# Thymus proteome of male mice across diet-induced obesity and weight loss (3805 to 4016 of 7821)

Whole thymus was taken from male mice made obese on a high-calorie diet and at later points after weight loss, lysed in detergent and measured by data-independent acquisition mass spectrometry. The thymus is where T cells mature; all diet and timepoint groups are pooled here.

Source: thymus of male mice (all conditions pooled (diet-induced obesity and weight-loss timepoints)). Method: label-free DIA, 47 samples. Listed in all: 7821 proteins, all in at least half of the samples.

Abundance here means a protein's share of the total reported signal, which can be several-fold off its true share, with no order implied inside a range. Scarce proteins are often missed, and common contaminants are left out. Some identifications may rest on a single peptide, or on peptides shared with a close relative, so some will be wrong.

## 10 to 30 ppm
- Aarsd1, Alanyl-tRNA editing protein Aarsd1
- Acad11, Acyl-CoA dehydrogenase family member 11
- Acox3, Peroxisomal acyl-coenzyme A oxidase 3
- Afdn, Afadin
- Agpat1, 1-acyl-sn-glycerol-3-phosphate acyltransferase alpha
- Agpat5, 1-acyl-sn-glycerol-3-phosphate acyltransferase epsilon
- Agps, Alkyldihydroxyacetonephosphate synthase, peroxisomal
- Aldh5a1, Succinate-semialdehyde dehydrogenase, mitochondrial
- Anapc5, Anaphase-promoting complex subunit 5
- Anapc7, Anaphase-promoting complex subunit 7
- Ankrd28, Serine/threonine-protein phosphatase 6 regulatory ankyrin repeat subunit A
- Apoc3, Apolipoprotein C-III
- Araf, Serine/threonine-protein kinase A-Raf
- Arl5a, ADP-ribosylation factor-like protein 5A
- Armc8, Armadillo repeat-containing protein 8
- Arrb1, Beta-arrestin-1
- Atad2, ATPase family AAA domain-containing protein 2
- Atg5, Autophagy protein 5
- Aup1, Lipid droplet-regulating VLDL assembly factor AUP1
- Bcl10, B-cell lymphoma/leukemia 10
- Bnip1, Vesicle transport protein SEC20
- Brd8, Bromodomain-containing protein 8
- Btd, Biotinidase
- Ccdc6, Coiled-coil domain-containing protein 6
- Ccnl2, Cyclin-L2
- Ccnt1, Cyclin-T1
- Cd34, Hematopoietic progenitor cell antigen CD34
- Cdk17, Cyclin-dependent kinase 17
- Cenpa, Histone H3-like centromeric protein A
- Cep170, Centrosomal protein of 170 kDa
- Cfh, Complement factor H
- Chlsn, Cholesin
- Clip1, CAP-Gly domain-containing linker protein 1
- Col6a4, Collagen alpha-4(VI) chain
- Comtd1, Catechol O-methyltransferase domain-containing protein 1
- Cpsf4, Cleavage and polyadenylation specificity factor subunit 4
- Cspg4, Chondroitin sulfate proteoglycan 4
- Ctdsp1, Carboxy-terminal domain RNA polymerase II polypeptide A small phosphatase 1
- Ctu2, Cytoplasmic tRNA 2-thiolation protein 2
- Dazap1, DAZ-associated protein 1
- Dcaf1, DDB1- and CUL4-associated factor 1
- Ddrgk1, DDRGK domain-containing protein 1
- Denr, Density-regulated protein
- Dgka, Diacylglycerol kinase alpha
- Dhx8, ATP-dependent RNA helicase DHX8
- Dnajc10, DnaJ homolog subfamily C member 10
- Dnttip1, Deoxynucleotidyltransferase terminal-interacting protein 1
- Echdc3, Enoyl-CoA hydratase domain-containing protein 3, mitochondrial
- Eipr1, EARP and GARP complex-interacting protein 1
- Emc8, ER membrane protein complex subunit 8
- Ergic3, Endoplasmic reticulum-Golgi intermediate compartment protein 3
- Ets1, Protein C-ets-1
- Exoc3, Exocyst complex component 3
- Exosc5, Exosome complex component RRP46
- Fbxl20, F-box/LRR-repeat protein 20
- Fitm2, Acyl-coenzyme A diphosphatase FITM2
- Flad1, FAD synthase
- Flnc, Filamin-C
- Foxp1, Forkhead box protein P1
- Ftsj3, pre-rRNA 2'-O-ribose RNA methyltransferase FTSJ3
- Fyttd1, UAP56-interacting factor
- Galnt1, Polypeptide N-acetylgalactosaminyltransferase 1
- Gcat, 2-amino-3-ketobutyrate coenzyme A ligase, mitochondrial
- Get4, Golgi to ER traffic protein 4 homolog
- Ggct, Gamma-glutamylcyclotransferase
- Glcci1, Glucocorticoid-induced transcript 1 protein
- Glmp, Glycosylated lysosomal membrane protein
- Gmip, GEM-interacting protein
- Gnl1, Guanine nucleotide-binding protein-like 1
- Gps2, G protein pathway suppressor 2
- Grap, GRB2-related adapter protein
- Gtf2h4, General transcription factor IIH subunit 4
- Gyg1, Glycogenin-1
- H1-6, Histone H1t
- Hdac3, Histone deacetylase 3
- Heatr3, HEAT repeat-containing protein 3
- Hook2, Protein Hook homolog 2
- Hpgd, 15-hydroxyprostaglandin dehydrogenase [NAD(+)]
- Ift140, Intraflagellar transport protein 140 homolog
- Ikzf3, Zinc finger protein Aiolos
- Imp4, U3 small nucleolar ribonucleoprotein protein IMP4
- Ino80, Chromatin-remodeling ATPase INO80
- Ipo11, Importin-11
- Itga2b, Integrin alpha-IIb
- Itga3, Integrin alpha-3
- Jade2, E3 ubiquitin-protein ligase Jade-2
- Kdelr1, ER lumen protein-retaining receptor 1
- Klk1b16, Kallikrein 1-related peptidase b16
- Kti12, Protein KTI12 homolog
- Kyat1, Kynurenine--oxoglutarate transaminase 1
- Lama3, Laminin subunit alpha-3
- Larp4, La-related protein 4
- Limd1, LIM domain-containing protein 1
- Lrba, Lipopolysaccharide-responsive and beige-like anchor protein
- Lrrc7, Leucine-rich repeat-containing protein 7
- Map4k4, Mitogen-activated protein kinase kinase kinase kinase 4
- Map7d1, MAP7 domain-containing protein 1
- Marchf5, E3 ubiquitin-protein ligase MARCHF5
- Med12, Mediator of RNA polymerase II transcription subunit 12
- Med25, Mediator of RNA polymerase II transcription subunit 25
- Memo1, Protein MEMO1
- Micos10, MICOS complex subunit Mic10
- Micos13, MICOS complex subunit MIC13
- Mlf2, Myeloid leukemia factor 2
- Mrpl11, Large ribosomal subunit protein uL11m
- Mrpl13, Large ribosomal subunit protein uL13m
- Mrpl22, Large ribosomal subunit protein uL22m
- Mrpl32, Large ribosomal subunit protein bL32m
- Mrpl43, Large ribosomal subunit protein mL43
- Mrpl44, Large ribosomal subunit protein mL44
- Msl2, E3 ubiquitin-protein ligase MSL2
- Mtmr1, Phosphatidylinositol-3-phosphate phosphatase MTMR1
- Mtmr2, Phosphatidylinositol-3,5-bisphosphate 3-phosphatase MTMR2
- Mtmr6, Phosphatidylinositol-3,5-bisphosphate 3-phosphatase MTMR6
- Myo1f, Unconventional myosin-If
- Nat2, Arylamine N-acetyltransferase 2
- Ndc1, Nucleoporin NDC1
- Nfatc3, Nuclear factor of activated T-cells, cytoplasmic 3
- Nle1, Notchless protein homolog 1
- Nol11, Nucleolar protein 11
- Nol9, Polynucleotide 5'-hydroxyl-kinase NOL9
- Nrbf2, Nuclear receptor-binding factor 2
- Nsd2, Histone-lysine N-methyltransferase NSD2
- Nubp1, Cytosolic Fe-S cluster assembly factor NUBP1
- Numb, Protein numb homolog
- Nup188, Nucleoporin NUP188
- Oxr1, Oxidation resistance protein 1
- Oxsm, 3-oxoacyl-[acyl-carrier-protein] synthase, mitochondrial
- P04214, T-cell receptor beta chain V region E1
- Palm, Paralemmin-1
- Pank4, 4'-phosphopantetheine phosphatase
- Pdlim4, PDZ and LIM domain protein 4
- Pex11b, Peroxisomal membrane protein 11B
- Phip, PH-interacting protein
- Pkp1, Plakophilin-1
- Plscr3, Phospholipid scramblase 3
- Pnkd, Probable thioesterase PNKD
- Pole3, DNA polymerase epsilon subunit 3
- Ppif, Peptidyl-prolyl cis-trans isomerase F, mitochondrial
- Prkab1, 5'-AMP-activated protein kinase subunit beta-1
- Prkar2a, cAMP-dependent protein kinase type II-alpha regulatory subunit
- Prr14, Proline-rich protein 14
- Ptpre, Receptor-type tyrosine-protein phosphatase epsilon
- Qtrt1, Queuine tRNA-ribosyltransferase catalytic subunit 1
- Rab3gap1, Rab3 GTPase-activating protein catalytic subunit
- Ramac, RNA guanine-N7 methyltransferase activating subunit
- Rars2, Probable arginine--tRNA ligase, mitochondrial
- Rbm27, RNA-binding protein 27
- Rbm38, RNA-binding protein 38
- Rfx1, MHC class II regulatory factor RFX1
- Rgs14, Regulator of G-protein signaling 14
- Rmdn3, Regulator of microtubule dynamics protein 3
- Rnf13, E3 ubiquitin-protein ligase RNF13
- rp9, Retinitis pigmentosa 9 protein homolog
- Rpe, Ribulose-phosphate 3-epimerase
- Rpl7l1, Large ribosomal subunit protein uL30-like 1
- Rrp15, RRP15-like protein
- Rrp9, U3 small nucleolar RNA-interacting protein 2
- Sap130, Histone deacetylase complex subunit SAP130
- Sap30l, Histone deacetylase complex subunit SAP30L
- Sars2, Serine--tRNA ligase, mitochondrial
- Sdc4, Syndecan-4
- Septin8, Septin-8
- Serhl, Serine hydrolase-like protein
- Sfswap, Splicing factor, suppressor of white-apricot homolog
- Sil1, Nucleotide exchange factor SIL1
- Sirt2, NAD-dependent protein deacetylase sirtuin-2
- Slc29a3, Equilibrative nucleoside transporter 3
- Slc43a1, Large neutral amino acids transporter small subunit 3
- Smn1, Survival motor neuron protein
- Snx15, Sorting nexin-15
- Srpk1, SRSF protein kinase 1
- Stam, Signal transducing adapter molecule 1
- Stambpl1, AMSH-like protease
- Strn4, Striatin-4
- Stx18, Syntaxin-18
- Stx4, Syntaxin-4
- Stx8, Syntaxin-8
- Suds3, Sin3 histone deacetylase corepressor complex component SDS3
- Sugp1, SURP and G-patch domain-containing protein 1
- Syf2, Pre-mRNA-splicing factor SYF2
- Synpo2, Synaptopodin-2
- Tbc1d10a, TBC1 domain family member 10A
- Tbc1d17, TBC1 domain family member 17
- Tbcc, Tubulin-specific chaperone C
- Terf2, Telomeric repeat-binding factor 2
- Tex30, Testis-expressed protein 30
- Thada, tRNA (32-2'-O)-methyltransferase regulator THADA
- Tmem120a, Transmembrane protein 120A
- Tns2, Tensin-2
- Tollip, Toll-interacting protein
- Trim21, E3 ubiquitin-protein ligase TRIM21
- Trmt10c, tRNA methyltransferase 10 homolog C
- Tulp3, Tubby-related protein 3
- Tut7, Terminal uridylyltransferase 7
- Ube2r2, Ubiquitin-conjugating enzyme E2 R2
- Ube3c, Ubiquitin-protein ligase E3C
- Uchl1, Ubiquitin carboxyl-terminal hydrolase isozyme L1
- Ufl1, E3 UFM1-protein ligase 1
- Ugt1a7, UDP-glucuronosyltransferase 1A7
- Uqcc4, Ubiquinol-cytochrome c reductase complex assembly factor 4
- Utp20, Small subunit processome component 20 homolog
- Vamp5, Vesicle-associated membrane protein 5
- Vps13a, Intermembrane lipid transfer protein VPS13A
- Vps35l, VPS35 endosomal protein-sorting factor-like
- Vps51, Vacuolar protein sorting-associated protein 51 homolog
- Washc2, WASH complex subunit 2
- Zbtb7a, Zinc finger and BTB domain-containing protein 7A
- Zc3h13, Zinc finger CCCH domain-containing protein 13
- Znf326, DBIRD complex subunit ZNF326
- Znfx1, NFX1-type zinc finger-containing protein 1
- Znrd2, Protein ZNRD2